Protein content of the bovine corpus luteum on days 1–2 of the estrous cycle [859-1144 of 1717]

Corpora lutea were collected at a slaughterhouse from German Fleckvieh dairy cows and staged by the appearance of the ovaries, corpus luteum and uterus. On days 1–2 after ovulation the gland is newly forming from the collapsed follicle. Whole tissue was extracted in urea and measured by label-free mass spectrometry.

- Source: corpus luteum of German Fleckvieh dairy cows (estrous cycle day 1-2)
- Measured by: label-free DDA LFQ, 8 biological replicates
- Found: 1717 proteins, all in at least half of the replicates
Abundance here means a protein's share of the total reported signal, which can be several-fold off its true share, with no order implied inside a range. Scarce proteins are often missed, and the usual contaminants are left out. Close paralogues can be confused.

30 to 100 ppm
- A0A3Q1LJT1 (Ig-like domain-containing protein)
- A0A3Q1LU84 (Ig-like domain-containing protein)
- ACADM (Medium-chain specific acyl-CoA dehydrogenase, mitochondrial)
- ACBD3 (Acyl-CoA binding domain containing 3)
- ACP1 (Low molecular weight phosphotyrosine protein phosphatase)
- ADI1 (Acireductone dioxygenase)
- ADK (Adenosine kinase)
- AHNAK2 (AHNAK nucleoprotein 2)
- AIMP1 (Aminoacyl tRNA synthetase complex interacting multifunctional protein 1)
- AK1 (Adenylate kinase isoenzyme 1)
- AKAP12 (A-kinase anchoring protein 12)
- ALYREF (THO complex subunit 4)
- ANP32E (Acidic leucine-rich nuclear phosphoprotein 32 family member)
- ANXA4 (Annexin A4)
- ANXA7 (Annexin A7)
- AP2A1 (AP-2 complex subunit alpha)
- AP3B1 (AP-3 complex subunit beta-1)
- APOE (Apolipoprotein E)
- ARFGAP3 (ADP-ribosylation factor GTPase-activating protein 3)
- ARHGAP1 (Rho GTPase activating protein 1)
- ARL3 (ADP-ribosylation factor-like protein 3)
- ARL6IP1 (ADP ribosylation factor like GTPase 6 interacting protein 1)
- ARL6IP5 (PRA1 family protein 3)
- ARPC1B (Actin-related protein 2/3 complex subunit 1B)
- ASAH1 (Acid ceramidase)
- ASPH (Aspartyl/asparaginyl beta-hydroxylase)
- ATP5MF (ATP synthase F(0) complex subunit f, mitochondrial)
- ATP5MG (ATP synthase F(0) complex subunit g, mitochondrial)
- ATP5PO (ATP synthase peripheral stalk subunit OSCP, mitochondrial)
- BASP1 (Brain acid soluble protein 1)
- BOLA2B (BolA-like protein 2)
- C4A (Complement component 4A)
- C5 (Complement C5)
- C8A (Complement C8 alpha chain)
- CAPG (Macrophage-capping protein)
- CARHSP1 (Calcium regulated heat stable protein 1)
- CBFB (Core-binding factor subunit beta)
- CD59 (CD59 glycoprotein)
- CDV3 (CDV3 homolog)
- CHMP4B (CHMP4B protein)
- CIAPIN1 (Anamorsin)
- CIP29 (Cytokine induced protein 29 kDa)
- CIRBP (Cold-inducible RNA-binding protein)
- CKB (Creatine kinase B-type)
- CLTB (Clathrin light chain B)
- CLU (Clusterin)
- CLUH (Clustered mitochondria protein homolog)
- COL3A1 (Collagen type III alpha 1 chain)
- COL6A2 (Collagen type VI alpha 2 chain)
- COPS3 (COP9 signalosome complex subunit 3)
- COPS4 (COP9 signalosome complex subunit 4)
- CORO1B (Coronin)
- COX6C (Cytochrome c oxidase subunit 6C)
- CP (Ceruloplasmin)
- CRELD2 (Protein disulfide isomerase CRELD2)
- CRK (Adapter molecule crk)
- CRKL (CRK like proto-onco, adaptor protein)
- CRTAP (Cartilage associated protein)
- CTNNB1 (Catenin beta-1)
- CTSA (Lysosomal protective protein)
- CTSC (Dipeptidyl peptidase 1)
- CTSZ (Cathepsin Z)
- DAZAP1 (DAZ associated protein 1)
- DCTN1 (Dynactin subunit 1)
- DDAH1 (N(G),N(G)-dimethylarginine dimethylaminohydrolase 1)
- DDX3X (RNA helicase)
- DDX5 (Probable ATP-dependent RNA helicase DDX5)
- DNAJA1 (DnaJ homolog subfamily A member 1)
- DNPEP (Aspartyl aminopeptidase)
- DYNC1I2 (Cytoplasmic dynein 1 intermediate chain 2)
- DYNC1LI2 (Dynein light intermediate chain)
- EFEMP1 (EGF containing fibulin extracellular matrix protein 1)
- EIF2S2 (Eukaryotic translation initiation factor 2 subunit 2)
- EIF3D (Eukaryotic translation initiation factor 3 subunit D)
- EIF3G (Eukaryotic translation initiation factor 3 subunit G)
- EIF3H (Eukaryotic translation initiation factor 3 subunit H)
- EIF3K (Eukaryotic translation initiation factor 3 subunit K)
- EIF4B (Eukaryotic translation initiation factor 4B)
- EIF5B (Eukaryotic translation initiation factor 5B)
- FAM114A1 (Family with sequence similarity 114 member A1)
- FBLN5 (Fibulin-5)
- FBP1 (Fructose-1,6-bisphosphatase 1)
- FHL3 (Four and a half LIM domains protein 3)
- FKBP11 (Peptidyl-prolyl cis-trans isomerase FKBP11)
- FKBP5 (peptidylprolyl isomerase)
- G3BP2 (G3BP stress granule assembly factor 2)
- GAA (Lysosomal alpha-glucosidase)
- GALM (Galactose mutarotase)
- GART (Trifunctional purine biosynthetic protein adenosine-3)
- GBA1 (Lysosomal acid glucosylceramidase)
- GCLC (Glutamate--cysteine ligase)
- GLDN (Gliomedin)
- GLS (glutaminase)
- GMPPB (Mannose-1-phosphate guanylyltransferase catalytic subunit beta)
- GNAI3 (Guanine nucleotide-binding protein G(i) subunit alpha-3)
- GNAQ (Guanine nucleotide-binding protein G(q) subunit alpha)
- GORASP2 (Golgi reassembly stacking protein 2)
- GRB2 (Growth factor receptor-bound protein 2)
- GRN (Granulin)
- GYG1 (glycogenin glucosyltransferase)
- H3-3A/H3-5 (Histone H3.3)
- H4C9 (Histone H4)
- HADH (3-hydroxyacyl-CoA dehydrogenase)
- HARS1 (Histidine--tRNA ligase, cytoplasmic)
- HDAC1 (Histone deacetylase 1)
- HEXA (Beta-hexosaminidase subunit alpha)
- HIBADH (3-hydroxyisobutyrate dehydrogenase, mitochondrial)
- HNRNPH3 (Heteroous nuclear ribonucleoprotein H3)
- HNRNPUL1 (Heteroous nuclear ribonucleoprotein U like 1)
- HSPA2 (Heat shock-related 70 kDa protein 2)
- ILK (Scaffold protein ILK)
- IMPDH2 (Inosine-5'-monophosphate dehydrogenase 2)
- IPO7 (Importin 7)
- ISYNA1 (Inositol-3-phosphate synthase 1)
- ITPK1 (Inositol-tetrakisphosphate 1-kinase)
- IVD (Isovaleryl-CoA dehydrogenase, mitochondrial)
- JCHAIN (Immunoglobulin J chain)
- KIF5B (Kinesin-like protein)
- LAMA1 (Laminin subunit alpha 1)
- LAMA4 (Laminin subunit alpha 4)
- LAMP2 (Lysosomal associated membrane protein 2)
- LANCL1 (Glutathione S-transferase LANCL1)
- LGMN (Legumain)
- LIMA1 (LIM domain and actin binding 1)
- LOC281376 (Serpin domain-containing protein)
- LRG1 (Leucine rich alpha-2-glycoprotein 1)
- LSM3 (U6 snRNA-associated Sm-like protein LSm3)
- LSM8 (U6 snRNA-associated Sm-like protein LSm8)
- LTA4H (Leukotriene A-4 hydrolase)
- LZTFL1 (Leucine zipper transcription factor-like protein 1)
- M6PR (Cation-dependent mannose-6-phosphate receptor)
- MAOA (Amine oxidase [flavin-containing] A)
- MAOB (Amine oxidase [flavin-containing] B)
- MAT2A (S-adenosylmethionine synthase)
- ME1 (Malic enzyme)
- MIF (Macrophage migration inhibitory factor)
- MRPL12 (Large ribosomal subunit protein bL12m)
- MTCH2 (Mitochondrial carrier homolog 2)
- MTHFD1 (C-1-tetrahydrofolate synthase, cytoplasmic)
- MYL9 (Myosin regulatory light polypeptide 9)
- MYO1C (Unconventional myosin-Ic)
- MYOF (Myoferlin)
- NAGA (Alpha-N-acetylgalactosaminidase)
- NANS (N-acetylneuraminate synthase)
- NARS (Asparagine--tRNA ligase, cytoplasmic)
- NASP (Nuclear autoantigenic sperm protein)
- NDRG3 (Protein NDRG3)
- NDUFA8 (NADH dehydrogenase [ubiquinone] 1 alpha subcomplex subunit 8)
- NDUFB10 (NADH dehydrogenase [ubiquinone] 1 beta subcomplex subunit 10)
- NDUFS2 (NADH dehydrogenase [ubiquinone] iron-sulfur protein 2, mitochondrial)
- NDUFS3 (NADH dehydrogenase [ubiquinone] iron-sulfur protein 3, mitochondrial)
- NDUFV3 (NADH:ubiquinone oxidoreductase subunit V3)
- NEDD8 (Ubiquitin-like protein NEDD8)
- NIBAN2 (Niban apoptosis regulator 2)
- NPC1 (NPC intracellular cholesterol transporter 1)
- OPA1 (Dynamin-like 120 kDa protein, mitochondrial)
- P4HA2 (procollagen-proline 4-dioxygenase)
- PACSIN2 (Protein kinase C and casein kinase substrate in neurons 2)
- PAFAH1B3 (Platelet-activating factor acetylhydrolase IB subunit alpha1)
- PAK2 (non-specific serine/threonine protein kinase)
- PALM2 (Paralemmin 2)
- PAPSS1 (3-phosphoadenosine 5-phosphosulfate synthase 1)
- PARVA (Parvin alpha)
- PBDC1 (Polysaccharide biosynthesis domain containing 1)
- PCMT1 (Protein-L-isoaspartate(D-aspartate) O-methyltransferase)
- PCYOX1 (Prenylcysteine oxidase 1)
- PDCD6 (PDCD6 protein)
- PDCD6IP (Programmed cell death 6 interacting protein)
- PDLIM3 (PDZ and LIM domain protein 3)
- PDLIM7 (PDZ and LIM domain protein 7)
- PDXK (Pyridoxal kinase)
- PEPD (Peptidase D)
- PFDN1 (Prefoldin subunit 1)
- PFDN6 (Prefoldin subunit 6)
- PFKP (ATP-dependent 6-phosphofructokinase)
- PGLS (6-phosphogluconolactonase)
- PGP (Glycerol-3-phosphate phosphatase)
- PIN1 (Peptidyl-prolyl cis-trans isomerase NIMA-interacting 1)
- PITPNB (Phosphatidylinositol transfer protein beta isoform)
- PLAUR (Urokinase plasminogen activator surface receptor)
- PLIN2 (Perilipin)
- PLIN3 (Perilipin)
- PPP1R12A (Protein phosphatase 1 regulatory subunit)
- PRELP (Prolargin)
- PRKACA (cAMP-dependent protein kinase catalytic subunit alpha)
- PRPS1 (Ribose-phosphate pyrophosphokinase 1)
- PSMC1 (Proteasome (Prosome, macropain) 26S subunit, ATPase, 1)
- PSMD12 (26S proteasome non-ATPase regulatory subunit 12)
- PSMD7 (26S proteasome non-ATPase regulatory subunit 7)
- PSMD9 (26S proteasome non-ATPase regulatory subunit 9)
- PTGIS (Prostacyclin synthase)
- RAB1B (Ras-related protein Rab-1B)
- RAD23B (UV excision repair protein RAD23 homolog B)
- RALB (Ras-related protein Ral-B)
- RBBP7 (Histone-binding protein RBBP7)
- RBM14 (RNA-binding protein 14)
- RBM4 (RNA-binding protein 4)
- RBM8A (RNA-binding protein 8A)
- RCN2 (Reticulocalbin 2)
- RHOG (Ras homolog family member G)
- RPL10/RPL10L (Large ribosomal subunit protein uL16)
- RPL13 (Large ribosomal subunit protein eL13)
- RPL21 (Large ribosomal subunit protein eL21)
- RPL23 (Large ribosomal subunit protein uL14)
- RPL23A (Large ribosomal subunit protein uL23)
- RPL26 (Large ribosomal subunit protein uL24)
- RPL4 (Large ribosomal subunit protein uL4)
- RPL7 (Large ribosomal subunit protein uL30)
- RPL7A (Large ribosomal subunit protein eL8)
- RPS15A (Small ribosomal subunit protein uS8)
- RPS24 (Small ribosomal subunit protein eS24)
- RPS25 (Small ribosomal subunit protein eS25)
- RPS27 (Small ribosomal subunit protein eS27)
- RPS29 (Small ribosomal subunit protein uS14)
- RPS9 (Small ribosomal subunit protein uS4)
- RUVBL1 (RuvB-like helicase)
- S100A12 (Protein S100-A12)
- S100A4 (Protein S100-A4)
- S100A8 (Protein S100-A8)
- S100A9 (Protein S100-A9)
- SAE1 (SUMO-activating enzyme subunit 1)
- SCAMP3 (Secretory carrier-associated membrane protein 3)
- SCARB2 (Scavenger receptor class B member 2)
- SEC31A (Protein transport protein Sec31A)
- SEC61A1 (Protein transport protein Sec61 subunit alpha isoform 1)
- SEC61B (Protein transport protein Sec61 subunit beta)
- SELENOF (Selenoprotein F)
- SERPINA3-3/SERPINA3-4/SERPINA3-6 (Serpin A3-3)
- SERPING1 (Serpin family G member 1)
- SF1 (Splicing factor 1)
- SF3A1 (Splicing factor 3A subunit 1)
- SF3B2 (Splicing factor 3b subunit 2)
- SFXN1 (Sideroflexin-1)
- SLC25A10 (Solute carrier family 25 member 10)
- SLC25A11 (Mitochondrial 2-oxoglutarate/malate carrier protein)
- SLC25A12 (SLC25A12 protein)
- SLC25A4 (ADP/ATP translocase 1)
- SLC29A1 (Solute carrier family 29 (Nucleoside transporters), member 1)
- SNRNP200 (U5 small nuclear ribonucleoprotein 200 kDa helicase)
- SNRPC (U1 small nuclear ribonucleoprotein C)
- SNRPF (Small nuclear ribonucleoprotein F)
- SNX2 (Sorting nexin-2)
- SNX3 (Sorting nexin-3)
- SPCS2 (Signal peptidase complex subunit 2)
- SPON1 (Spondin-1)
- SRRT (Serrate RNA effector molecule homolog)
- SRSF7 (Serine/arginine-rich splicing factor 7)
- STOM (STOM protein)
- STT3A (Dolichyl-diphosphooligosaccharide--protein glycosyltransferase subunit STT3A)
- SURF4 (Surfeit locus protein 4)
- TARDBP (TAR DNA-binding protein 43)
- TBC1D4 (TBC1 domain family member 4)
- TBCB (Tubulin-folding cofactor B)
- TECR (Very-long-chain enoyl-CoA reductase)
- THY1 (Thy-1 cell surface antigen)
- TIMM8A (Mitochondrial import inner membrane translocase subunit Tim8 A)
- TIMP2 (Metalloproteinase inhibitor 2)
- TJP1 (Tight junction protein 1)
- TM9SF4 (Transmembrane 9 superfamily member 4)
- TMED4 (Transmembrane p24 trafficking protein 4)
- TNC (Tenascin C)
- TNKS1BP1 (Tankyrase 1 binding protein 1)
- TPP1 (Tripeptidyl-peptidase 1)
- TRA2B (Transformer-2 protein homolog beta)
- TRIM28 (Tripartite motif containing 28)
- TSC22D1 (TSC22 domain family protein 1)
- TTR (Transthyretin)
- TUBA1C (Tubulin alpha-1C chain)
- TUBB3 (Tubulin beta-3 chain)
- TXNDC17 (Thioredoxin domain-containing protein 17)
- UBA2 (SUMO-activating enzyme subunit 2)
- UBE2D3 (Ubiquitin-conjugating enzyme E2 D3)
- UBE2L3 (Ubiquitin-conjugating enzyme E2 L3)
- UBE2V2 (Ubiquitin-conjugating enzyme E2 variant 2)
- UGP2 (UTP--glucose-1-phosphate uridylyltransferase)
- UQCRFS1 (Cytochrome b-c1 complex subunit Rieske, mitochondrial)
- UTRN (Utrophin)
- VAMP3 (Vesicle-associated membrane protein 3)
- VAPA (Vesicle-associated membrane protein-associated protein A)
- VAPB (Vesicle-associated membrane protein-associated protein B)
- VARS1 (Valine--tRNA ligase)
- VASP (Vasodilator-stimulated phosphoprotein)
- VBP1 (Prefoldin subunit 3)
- VPS29 (Vacuolar protein sorting-associated protein 29)
- VWF (von Willebrand factor)
- XPNPEP1 (Xaa-Pro aminopeptidase 1)